== Fjoh_4336 (Mg-chelatase subunit ChlI-like protein) in Flavobacterium johnsoniae ==

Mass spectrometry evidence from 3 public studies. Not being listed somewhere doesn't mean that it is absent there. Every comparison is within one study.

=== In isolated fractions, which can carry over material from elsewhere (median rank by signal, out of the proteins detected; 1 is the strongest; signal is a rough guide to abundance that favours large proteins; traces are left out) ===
cultured cells, soluble fraction; rank 97 of 2400 (1 study)
cultured cells, membranes; rank 180 of 1700 (2 studies, 90 to 260)
cultured cells, outer membrane; rank 360 of 1800 (1 study)

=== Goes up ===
BamA depletion (aTC removed 6 h) vs BamA induced (with aTC) — membranes of Flavobacterium johnsoniae UW101 bamA depletion strain grown in CYE medium — 1.8-fold (n=3)